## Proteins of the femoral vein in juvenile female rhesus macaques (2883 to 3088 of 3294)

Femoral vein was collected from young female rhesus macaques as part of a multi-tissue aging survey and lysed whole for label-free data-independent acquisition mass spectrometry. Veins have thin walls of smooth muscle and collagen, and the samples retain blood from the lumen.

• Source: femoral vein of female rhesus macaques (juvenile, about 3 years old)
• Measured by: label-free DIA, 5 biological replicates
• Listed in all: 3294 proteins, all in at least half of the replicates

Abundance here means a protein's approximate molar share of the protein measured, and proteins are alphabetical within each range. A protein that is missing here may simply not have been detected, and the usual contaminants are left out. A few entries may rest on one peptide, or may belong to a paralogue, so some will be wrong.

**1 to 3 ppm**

| Gene or accession | Description |
| --- | --- |
| A0A1D5Q3A6 |  |
| A0A1D5Q3I6 |  |
| A0A1D5Q633 |  |
| A0A1D5Q699 |  |
| A0A1D5Q9I3 |  |
| A0A1D5QAW8 |  |
| A0A1D5QAY6 |  |
| A0A1D5QEC3 |  |
| A0A1D5QED4 |  |
| A0A1D5QKS0 |  |
| A0A1D5QLH9 |  |
| A0A1D5QMW6 |  |
| A0A1D5QNU0 |  |
| A0A1D5QQ60 |  |
| A0A1D5QTB6 |  |
| A0A1D5QUJ1 |  |
| A0A1D5QVT3 |  |
| A0A1D5QVV4 |  |
| A0A1D5QXD3 |  |
| A0A1D5QY08 |  |
| A0A1D5QY19 |  |
| A0A1D5QYW4 |  |
| A0A1D5QZN6 |  |
| A0A1D5R4V8 |  |
| A0A1D5R6C2 |  |
| A0A1D5RCC5 |  |
| A0A1D5RE25 |  |
| A0A1D5RJR6 |  |
| A0A1D5RJY7 |  |
| AAK1 | non-specific serine/threonine protein kinase |
| AASDHPPT | L-aminoadipate-semialdehyde dehydrogenase-phosphopantetheinyl transferase |
| ACSL1 | Long-chain-fatty-acid--CoA ligase |
| AGO1 | Protein argonaute-1 |
| AGTRAP | Angiotensin II receptor associated protein |
| ANKS1A | Ankyrin repeat and SAM domain-containing protein 1A |
| AP3S1 | AP-3 complex subunit sigma-1 |
| ARB2A | ARB2 cotranscriptional regulator A |
| ARHGEF10 | Rho guanine nucleotide exchange factor 10 |
| ASAH1 | Acid ceramidase |
| ASAP1 | ArfGAP with SH3 domain, ankyrin repeat and PH domain 1 |
| AXL | Tyrosine-protein kinase receptor UFO |
| BPI | Bactericidal permeability-increasing protein |
| CAPN5 | Calpain-5 |
| CASQ2 | Calsequestrin |
| CD163 | Scavenger receptor cysteine-rich type 1 protein M130 |
| CD276 | CD276 antigen |
| CHCHD7 | Coiled-coil-helix-coiled-coil-helix domain-containing protein 7 |
| CHI3L1 | Chitinase-3-like protein 1 |
| CLYBL | Citramalyl-CoA lyase, mitochondrial |
| CMA1 | Chymase |
| COL28A1 | Collagen alpha-1(XXVIII) chain |
| COMMD5 | COMM domain-containing protein 5 |
| COMMD9 | COMM domain containing 9 |
| COX19 | Cytochrome c oxidase assembly protein COX19 |
| CPSF7 | Cleavage and polyadenylation specificity factor subunit 7 |
| CSRP1 | Cysteine and glycine-rich protein 1 |
| CUL4A | Cullin-4A |
| DBH | Dopamine beta-hydroxylase |
| DCAF8 | Peroxisomal biogenesis factor 19 |
| DDX46 | Probable ATP-dependent RNA helicase DDX46 |
| DHRS11 | Dehydrogenase/reductase SDR family member 11 |
| DHRS7B | Dehydrogenase/reductase SDR family member 7B |
| DKC1 | H/ACA ribonucleoprotein complex subunit DKC1 |
| DLG3 | Discs large MAGUK scaffold protein 3 |
| DPP9 | dipeptidyl-peptidase IV |
| DRG2 | Developmentally-regulated GTP-binding protein 2 |
| DST | Dystonin |
| DTD2 | D-aminoacyl-tRNA deacylase 2 |
| DYRK1A | Dual specificity tyrosine-phosphorylation-regulated kinase 1A |
| EDC4 | Enhancer of mRNA-decapping protein 4 |
| EEF1AKMT1 | EEF1A lysine methyltransferase 1 |
| EGK_02521 | GDP-fucose protein O-fucosyltransferase 1 |
| EGK_06006 | EH domain-binding protein 1-like protein 1 |
| EGK_06335 | Very-long-chain 3-oxoacyl-CoA reductase |
| EGK_07779 | Argininosuccinate synthase |
| EGK_07906 | Extracellular matrix protein 2 |
| EGK_12111 | Phosphoinositide 3-kinase regulatory subunit 4 |
| EGK_15767 | Starch-binding domain-containing protein 1 |
| EGK_16541 | Neurolysin, mitochondrial |
| EGK_19264 | WASH complex subunit 5 |
| EGK_19283 | Protein EFR3 homolog A |
| EIF3H | Eukaryotic translation initiation factor 3 subunit H |
| EML4 | Echinoderm microtubule-associated protein-like 4 |
| ENTPD3 | Ectonucleoside triphosphate diphosphohydrolase 3 |
| EPB41L1 | Erythrocyte membrane protein band 4.1 like 1 |
| EPHX2 | Bifunctional epoxide hydrolase 2 |
| ERC1 | ELKS/RAB6-interacting/CAST family member 1 |
| EXOC5 | Exocyst complex component 5 |
| EXOC8 | Exocyst complex component 8 |
| F6QQW8 |  |
| F6REZ4 |  |
| F6TKU8 |  |
| F6UFR3 |  |
| F6VAQ6 |  |
| F6VB85 |  |
| F6YZL3 |  |
| F7ADC4 |  |
| F7EEB8 |  |
| F7FWB3 |  |
| F7FXC0 |  |
| F7HGX9 |  |
| F7HSA4 |  |
| FAF1 | Fas associated factor 1 |
| FAHD1 | Oxaloacetate tautomerase FAHD1, mitochondrial |
| FAM184B | Family with sequence similarity 184 member B |
| FGF2 | Fibroblast growth factor |
| FYCO1 | FYVE and coiled-coil domain-containing protein 1 |
| G7MJ16 |  |
| G7MS36 |  |
| G7N0E8 |  |
| GABARAPL2 | Gamma-aminobutyric acid receptor-associated protein-like 2 |
| GALNT2 | Polypeptide N-acetylgalactosaminyltransferase |
| GFM1 | Elongation factor G, mitochondrial |
| GFPT1 | Glutamine--fructose-6-phosphate aminotransferase [isomerizing] 1 |
| GFUS | GDP-L-fucose synthase |
| GIMAP4 | GTPase, IMAP family member 4 |
| GLG1 | Golgi apparatus protein 1 |
| GSK3B | Glycogen synthase kinase-3 beta |
| HAMP | Hepcidin antimicrobial peptide |
| HDDC2 | HD domain containing 2 |
| HEXA | Beta-hexosaminidase subunit alpha |
| HUWE1 | E3 ubiquitin-protein ligase HUWE1 |
| ITGA11 | Integrin alpha-11 |
| ITGA8 | Integrin alpha-8 |
| ITGB2 | Integrin beta |
| ITGB4 | Integrin beta |
| ITGB5 | Integrin beta |
| ITSN1 | Intersectin-1 |
| KPNA1 | Importin subunit alpha |
| KYAT3 | Kynurenine--oxoglutarate transaminase 3 |
| LAMA2 | Laminin subunit alpha-2 |
| LCLAT1 | Lysocardiolipin acyltransferase 1 |
| LEMD3 | Inner nuclear membrane protein Man1 |
| LETM1 | Mitochondrial proton/calcium exchanger protein |
| LMO7 | LIM domain 7 |
| LOC114674453 | AAA+ ATPase domain-containing protein |
| LOC114677644 | Ig-like domain-containing protein |
| LOC706971 | Caspase-1 |
| LOC713027 | Alpha-amylase |
| LRRC32 | Transforming growth factor beta activator LRRC32 |
| LUC7L3 | Luc7-like protein |
| MAGOH | Protein mago nashi homolog |
| MAP2K2 | Dual specificity mitogen-activated protein kinase kinase 2 |
| MAP4K5 | Mitogen-activated protein kinase kinase kinase kinase |
| MICAL2 | F-actin monooxygenase |
| MMRN2 | Multimerin-2 |
| MRPS23 | Small ribosomal subunit protein mS23 |
| MZT2B | Mitotic spindle organizing protein 2B |
| NECTIN2 | Nectin cell adhesion molecule 2 |
| NFIC | Nuclear factor 1 |
| NOP56 | Nucleolar protein 56 |
| NRGN | Neurogranin |
| NRP1 | Neuropilin |
| OSBPL2 | Oxysterol-binding protein |
| OXR1 | Oxidation resistance protein 1 |
| PCDH1 | Protocadherin 1 |
| PCLO | Piccolo presynaptic cytomatrix protein |
| PDK2 | Protein-serine/threonine kinase |
| PDXP | Chronophin |
| PGM3 | Phosphoacetylglucosamine mutase |
| PITRM1 | Presequence protease, mitochondrial |
| PLA2G4A | Phospholipase A2 |
| PLXNA1 | Plexin-A1 |
| PNPO | Pyridoxine-5'-phosphate oxidase |
| POGLUT1 | Protein O-glucosyltransferase 1 |
| PPFIA1 | PTPRF interacting protein alpha 1 |
| PPM1G | protein-serine/threonine phosphatase |
| PPM1H | Protein phosphatase, Mg2+/Mn2+ dependent 1H |
| PPP1R13B | Protein phosphatase 1 regulatory subunit 13B |
| PRPF8 | Pre-mRNA-processing-splicing factor 8 |
| PRUNE2 | Protein prune homolog 2 |
| PTGFRN | Prostaglandin F2 receptor negative regulator |
| QNG1 | Queuosine 5'-phosphate N-glycosylase/hydrolase |
| QSOX1 | Sulfhydryl oxidase |
| RABIF | Guanine nucleotide exchange factor MSS4 |
| RASA4B | RAS p21 protein activator 4B |
| RBM25 | RNA binding motif protein 25 |
| RBMS1 | RNA binding motif single stranded interacting protein 1 |
| RNF181 | E3 ubiquitin-protein ligase RNF181 |
| SCAMP3 | Secretory carrier-associated membrane protein |
| SF3A1 | Splicing factor 3A subunit 1 |
| SKIC8 | Superkiller complex protein 8 |
| SLC12A7 | Solute carrier family 12 member 7 |
| SLC25A20 | Mitochondrial carnitine/acylcarnitine carrier protein |
| SLC25A46 | Mitochondrial outer membrane protein SLC25A46 |
| SLC27A1 | Arachidonate--CoA ligase |
| SNRNP200 | U5 small nuclear ribonucleoprotein 200 kDa helicase |
| SNRNP40 | U5 small nuclear ribonucleoprotein 40 kDa protein |
| STRN4 | Striatin-4 |
| SUPT4H1 | Transcription elongation factor SPT4 |
| TACC1 | Transforming acidic coiled-coil containing protein 1 |
| THBS3 | Thrombospondin 3 |
| TMTC3 | Protein O-mannosyl-transferase TMTC3 |
| TOM1 | Target of myb1 membrane trafficking protein |
| TOMM5 | Mitochondrial import receptor subunit TOM5 homolog isoform 1 |
| TOR4A | Torsin-4A |
| TRAPPC6B | Trafficking protein particle complex subunit 6B |
| TRIP13 | Pachytene checkpoint protein 2 homolog |
| TRPM7 | Signal peptide peptidase-like 2A |
| TSFM | Elongation factor Ts, mitochondrial |
| TUBGCP2 | Gamma-tubulin complex component |
| UBAP2L | Ubiquitin associated protein 2 like |
| UBE3A | Ubiquitin-protein ligase E3A |
| UBXN7 | UBX domain-containing protein 7 |
| VPS51 | Vacuolar protein sorting-associated protein 51 homolog |
| WASHC4 | WASH complex subunit 4 |